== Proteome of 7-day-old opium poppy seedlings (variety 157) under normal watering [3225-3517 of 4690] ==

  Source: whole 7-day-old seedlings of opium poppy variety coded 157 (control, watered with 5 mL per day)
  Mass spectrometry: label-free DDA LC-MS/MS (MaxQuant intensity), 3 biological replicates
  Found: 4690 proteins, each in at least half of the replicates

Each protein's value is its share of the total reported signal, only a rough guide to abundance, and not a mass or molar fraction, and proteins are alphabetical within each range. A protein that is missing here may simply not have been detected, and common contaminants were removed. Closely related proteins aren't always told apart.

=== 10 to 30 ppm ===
C5167_001692 (Translocation protein SEC62); C5167_002731 (SnoaL-like domain-containing protein); C5167_003624 (Mitochondrial succinate-fumarate transporter 1); C5167_005548 (ENTH domain-containing protein); C5167_008400 (Uncharacterized protein); C5167_010845 (Germin-like protein); C5167_011952 (PUA domain-containing protein); C5167_012727 (C2 domain-containing protein); C5167_012994 (DUF1682 domain-containing protein).
C5167_016985 (AA_TRNA_LIGASE_II_ALA domain-containing protein); C5167_018252 (Uncharacterized protein); C5167_019365 (Fiber protein Fb34); C5167_019617 (Peptidylprolyl isomerase); C5167_022746 (Mitochondrial import receptor subunit TOM5 homolog); C5167_023482 (Nucleobase-ascorbate transporter 6); C5167_024481 (Glyco_hydro_19_cat domain-containing protein); C5167_025838 (Beta-glucosidase); C5167_032216 (S1 motif domain-containing protein).
C5167_033898 (CREG-like beta-barrel domain-containing protein); C5167_034456 (Uncharacterized protein); C5167_034647 (60S ribosomal export protein NMD3); C5167_035558 (Carbohydrate kinase PfkB domain-containing protein); C5167_036388 (Glutamate decarboxylase); C5167_040063 (PPO1_KFDV domain-containing protein); C5167_042322 (AP-1 complex subunit gamma); C5167_042993 (Aconitate hydratase); C5167_043357 (Desiccation-related protein PCC13-62).
C5167_045089 (1,2-dihydroxy-3-keto-5-methylthiopentene dioxygenase); C5167_045807 (Translation initiation factor eIF2B subunit beta); C5167_046632 (GST N-terminal domain-containing protein); C5167_047632 (Abscisic acid receptor PYL8); C5167_048822 (Elongation factor G, chloroplastic); C5167_049368 (Metallophos domain-containing protein); C5167_050519 (Myosin motor domain-containing protein); C5167_051131 (Uncharacterized protein).

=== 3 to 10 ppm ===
C5167_000263 (FAD_binding_3 domain-containing protein); C5167_000843 (Mitochondrial glycoprotein); C5167_000972 (2-carboxy-D-arabinitol-1-phosphatase); C5167_001287 (PUM-HD domain-containing protein); C5167_001421 (EF-hand domain-containing protein); C5167_001509 (Complex I-ESSS); C5167_001969 (Caleosin); C5167_002150 (ABC transporter B family member 25, mitochondrial); C5167_002192 (BZIP domain-containing protein); C5167_002281 (Flavin-containing monooxygenase); C5167_002349 (Uncharacterized protein); C5167_002464 (GATA-type transcription activator N-terminal domain-containing protein); C5167_002522 (Pep3_Vps18 domain-containing protein); C5167_002733 (LEA_2 domain-containing protein); C5167_003084 (Lipase_GDSL domain-containing protein); C5167_003139 (chlorophyll(ide) b reductase); C5167_003309 (RING-type domain-containing protein); C5167_003396 (L-ascorbate oxidase); C5167_003406 (Dirigent protein); C5167_003492 (Vacuolar cation/proton exchanger); C5167_003519 (Clathrin light chain); C5167_003557 (ThiC-associated domain-containing protein); C5167_003650 (AMP deaminase).
C5167_003873 (SHSP domain-containing protein); C5167_004742 (AAA domain-containing protein); C5167_004810 (Acetyl-CoA carboxytransferase); C5167_004848 (BEACH-type PH domain-containing protein); C5167_005255 (HATPase_c domain-containing protein); C5167_005319 (SET domain-containing protein); C5167_005732 (Aa_trans domain-containing protein); C5167_005775 (Eukaryotic translation initiation factor 3 subunit M); C5167_006344 (Carbamoyl-phosphate synthase (glutamine-hydrolyzing)); C5167_006424 (UBC core domain-containing protein); C5167_006434 (RRM domain-containing protein); C5167_006782 (GYF domain-containing protein); C5167_006789 (Uncharacterized protein); C5167_006825 (Uncharacterized protein); C5167_008149 (Methyltransf_11 domain-containing protein); C5167_008220 (DUF4057 domain-containing protein); C5167_008298 (PPM-type phosphatase domain-containing protein); C5167_008611 (UBD domain-containing protein); C5167_008724 (Signal peptidase I); C5167_008751 (Protein kinase domain-containing protein); C5167_008831 (Uncharacterized protein); C5167_008983 (FAS1 domain-containing protein); C5167_009245 (Phytocyanin domain-containing protein).
C5167_009294 (Thioredoxin domain-containing protein); C5167_009311 (Cytochrome P450); C5167_009470 (Mitochondrial pyruvate carrier); C5167_009490 (ER membrane protein complex subunit 3); C5167_009639 (Ubiquitin-like domain-containing protein); C5167_009855 (ABC-type xenobiotic transporter); C5167_010299 (Protein-methionine-S-oxide reductase); C5167_010457 (Expansin); C5167_010540 (Peptidylprolyl isomerase); C5167_010659 (Plant basic secretory protein (BSP) family protein); C5167_010883 (CN hydrolase domain-containing protein); C5167_011067 (SAC domain-containing protein); C5167_011342 (Ribokinase); C5167_011350 (RRM domain-containing protein); C5167_011353 (Protein FLX-like 1); C5167_011459 (GST C-terminal domain-containing protein); C5167_011507 (Pectate lyase superfamily protein domain-containing protein); C5167_011959 (FAA_hydrolase domain-containing protein); C5167_012042 (TPR_REGION domain-containing protein); C5167_012065 (Uncharacterized protein); C5167_012079 (Glutathione peroxidase); C5167_012158 (Glutaredoxin domain-containing protein); C5167_012229 (Cupin type-1 domain-containing protein).
C5167_012341 (Cupin_3 domain-containing protein); C5167_012407 (PCI domain-containing protein); C5167_012561 (Reticulon-like protein); C5167_012700 (Protein kinase domain-containing protein); C5167_012812 (Uncharacterized protein); C5167_012895 (NADH:flavin oxidoreductase/NADH oxidase N-terminal domain-containing protein); C5167_013242 (Importin N-terminal domain-containing protein); C5167_013494 (Aspartokinase); C5167_013602 (Protein Iojap, chloroplastic); C5167_013807 (Mannose-P-dolichol utilization defect 1 protein homolog); C5167_013832 (Uncharacterized protein); C5167_013846 (RRM domain-containing protein); C5167_014091 (Uncharacterized protein); C5167_014163 (Inosine/uridine-preferring nucleoside hydrolase domain-containing protein); C5167_014318 (Sec-independent protein translocase protein TATC, chloroplastic); C5167_014339 (Methyltransferase type 12 domain-containing protein); C5167_014425 (Autophagy-related protein 18a); C5167_014437 (Thaumatin-like protein); C5167_014834 (GOST seven transmembrane domain-containing protein); C5167_014845 (Uncharacterized protein); C5167_015156 (FCP1 homology domain-containing protein); C5167_015279 (RPA_C domain-containing protein); C5167_015474 (Peroxidase).
C5167_015558 (Prefoldin subunit 1); C5167_015579 (LisH domain-containing protein); C5167_016888 (Phosphatidylinositol-specific phospholipase C X domain-containing protein); C5167_017093 (Protein LOW PSII ACCUMULATION 1, chloroplastic); C5167_017163 (Uncharacterized protein); C5167_017288 (Hepatocellular carcinoma-associated antigen 59 domain-containing protein); C5167_017396 (EF-hand domain-containing protein); C5167_017518 (Chloride channel protein); C5167_017587 (3-oxoacyl-[acyl-carrier-protein] reductase); C5167_017719 (Endoplasmic reticulum vesicle transporter C-terminal domain-containing protein); C5167_018182 (AAA domain-containing protein); C5167_018386 (Protein arginine N-methyltransferase domain-containing protein); C5167_018459 (PRA1 family protein); C5167_018791 (Protein kinase domain-containing protein); C5167_018874 (Rab-GAP TBC domain-containing protein); C5167_018928 (MEMO1 family protein); C5167_018939 (Peptidylprolyl isomerase); C5167_019051 (PAP_fibrillin domain-containing protein); C5167_019224 (Arf-GAP domain-containing protein); C5167_019347 (1,3-beta-glucan synthase); C5167_019408 (Endoglucanase); C5167_019678 (PNP_UDP_1 domain-containing protein); C5167_019735 (VHS domain-containing protein).
C5167_019840 (TauD domain-containing protein); C5167_019896 (Glucan endo-1,3-beta-D-glucosidase); C5167_019898 (Oxidored_FMN domain-containing protein); C5167_019909 (Acid phosphatase); C5167_020532 (Uncharacterized protein); C5167_020648 (AT-hook motif nuclear-localized protein); C5167_020736 (Cupin type-1 domain-containing protein); C5167_020829 (BSD domain-containing protein); C5167_021023 (Subtilisin-like protease); C5167_021085 (phospholipid:diacylglycerol acyltransferase); C5167_021712 (Uncharacterized protein); C5167_021879 (O-phosphoserine phosphohydrolase); C5167_021895 (11-beta-hydroxysteroid dehydrogenase); C5167_022127 (Glycosyl hydrolase family 38 C-terminal domain-containing protein); C5167_022243 (Glutaredoxin domain-containing protein); C5167_022437 (Uncharacterized protein); C5167_022446 (Malate synthase); C5167_022490 (Uncharacterized protein); C5167_022499 (Pectate lyase); C5167_022754 (Histone deacetylase); C5167_022758 (RRM domain-containing protein); C5167_022897 (DFDF domain-containing protein); C5167_022898 (Translation initiation factor eIF2B subunit delta).
C5167_023002 (RRM domain-containing protein); C5167_023340 (VWFA domain-containing protein); C5167_024073 (Peptidase A1 domain-containing protein); C5167_024389 (PKS_ER domain-containing protein); C5167_024470 (GH10 domain-containing protein); C5167_024482 (J domain-containing protein); C5167_024779 (Chalcone-flavonone isomerase family protein); C5167_025568 (BAG domain-containing protein); C5167_025672 (Protein kinase domain-containing protein); C5167_025971 (WD_REPEATS_REGION domain-containing protein); C5167_031358 (Methyltransf_2 domain-containing protein); C5167_031541 (Cytidine deaminase); C5167_031715 (Uncharacterized protein); C5167_031876 (Protein ECERIFERUM 26-like); C5167_032202 (PCI domain-containing protein); C5167_032207 (PKS_ER domain-containing protein); C5167_032311 (Protein transport protein sec16); C5167_032328 (Pentacotripeptide-repeat region of PRORP domain-containing protein); C5167_032733 (Uncharacterized protein); C5167_033062 (Cysteine protease); C5167_033120 (Chloride channel protein); C5167_033315 (Glutathione S-transferase 3, mitochondrial); C5167_033324 (RRM domain-containing protein).
C5167_033935 (Uncharacterized protein); C5167_034002 (DUF7906 domain-containing protein); C5167_034075 (Mechanosensitive ion channel MscS domain-containing protein); C5167_034081 (Histone deacetylase); C5167_034191 (Uncharacterized protein); C5167_034329 (RPA_C domain-containing protein); C5167_034600 (Dolichyl-diphosphooligosaccharide--protein glycotransferase); C5167_034876 (Uncharacterized protein); C5167_034978 (SET domain-containing protein); C5167_035416 (DUF3598 domain-containing protein); C5167_035586 (Signal recognition particle 9 kDa protein); C5167_036337 (PKS_ER domain-containing protein); C5167_036356 (Uncharacterized protein); C5167_036624 (tRNA-binding domain-containing protein); C5167_036632 (2Fe-2S ferredoxin-type domain-containing protein); C5167_036685 (BED-type domain-containing protein); C5167_036786 (Protein YIPF); C5167_036849 (5-formyltetrahydrofolate cyclo-ligase); C5167_036854 (RRM domain-containing protein); C5167_036864 (J domain-containing protein); C5167_036899 (Amino_oxidase domain-containing protein); C5167_037207 (Deoxyhypusine hydroxylase); C5167_037539 (3-ketoacyl-CoA synthase).
C5167_037615 (AB hydrolase-1 domain-containing protein); C5167_037677 (CRM domain-containing protein); C5167_037703 (DUF4101 domain-containing protein); C5167_037820 (Dirigent protein); C5167_037955 (DNA-directed RNA polymerase subunit); C5167_037996 (DUF1990 domain-containing protein); C5167_038546 (ZF-HD dimerization-type domain-containing protein); C5167_039037 (Nucleoporin Nup133/Nup155-like N-terminal domain-containing protein); C5167_039505 (Auxin-repressed protein); C5167_039808 (Rhamnogalacturonan endolyase); C5167_039814 (Uncharacterized protein); C5167_040140 (MOSC domain-containing protein); C5167_040299 (eIF-2B GDP-GTP exchange factor subunit epsilon); C5167_040363 (ABC transporter domain-containing protein); C5167_040579 (chitinase); C5167_040788 (Beta-N-acetylhexosaminidase); C5167_040868 (IU_nuc_hydro domain-containing protein); C5167_040879 (Uncharacterized protein); C5167_041183 (Haloacid dehalogenase-like hydrolase domain-containing protein 3); C5167_042233 (Prefoldin subunit 3); C5167_042321 (RNase III domain-containing protein); C5167_042720 (Uncharacterized protein); C5167_043382 (VOC domain-containing protein).
C5167_043454 (Prephenate/arogenate dehydrogenase domain-containing protein); C5167_043633 (Ras-related protein Rab7); C5167_043748 (endo-polygalacturonase); C5167_043839 (Glutathione synthetase); C5167_044198 (Thioredoxin domain-containing protein); C5167_044473 (Protein kinase domain-containing protein); C5167_044889 (TPR_REGION domain-containing protein); C5167_044902 (Phytocyanin domain-containing protein); C5167_045063 (RAB6-interacting golgin); C5167_045329 (Trafficking protein particle complex subunit); C5167_045495 (Peptidase A1 domain-containing protein); C5167_045537 (AAI domain-containing protein); C5167_045654 (DUF2470 domain-containing protein); C5167_045739 (Endoplasmic reticulum vesicle transporter C-terminal domain-containing protein); C5167_045749 (Uncharacterized protein); C5167_045823 (Cellulose synthase); C5167_046077 (AMPKBI domain-containing protein); C5167_046128 (Expansin); C5167_046182 (RRM domain-containing protein); C5167_046194 (Transglut_core2 domain-containing protein); C5167_046233 (Protein FAR1-RELATED SEQUENCE); C5167_046344 (DALR_2 domain-containing protein); C5167_046349 (Uncharacterized protein).
C5167_047083 (Ubiquitinyl hydrolase 1); C5167_047325 (Uncharacterized protein); C5167_047350 (Tudor domain-containing protein); C5167_047815 (AAA domain-containing protein); C5167_047831 (Ribosomal_TL5_C domain-containing protein); C5167_047966 (HATPase_c domain-containing protein); C5167_048002 (AT-hook motif nuclear-localized protein); C5167_048130 (MFS domain-containing protein); C5167_048339 (Uncharacterized protein); C5167_048507 (Tubulin beta chain); C5167_048540 (6-phosphogluconate dehydrogenase NADP-binding domain-containing protein); C5167_048666 (4-hydroxy-tetrahydrodipicolinate synthase); C5167_048704 (FK506-binding protein); C5167_048721 (Glutathione transferase); C5167_048735 (Gal_mutarotas_2 domain-containing protein); C5167_048943 (C2 domain-containing protein); C5167_049168 (Peptidase A1 domain-containing protein); C5167_049180 (Ubiquitin receptor RAD23); C5167_049202 (RRM domain-containing protein); C5167_049369 (PKS_ER domain-containing protein); C5167_049464 (CTLH domain-containing protein); C5167_049498 (ATPase AAA-type core domain-containing protein); C5167_049797 (Peptidase A1 domain-containing protein).
C5167_050078 (Uncharacterized protein); C5167_050080 (Adenosylhomocysteinase); C5167_050725 (Mevalonate kinase); C5167_051077 (Lipase_GDSL domain-containing protein); STR (Str_synth domain-containing protein).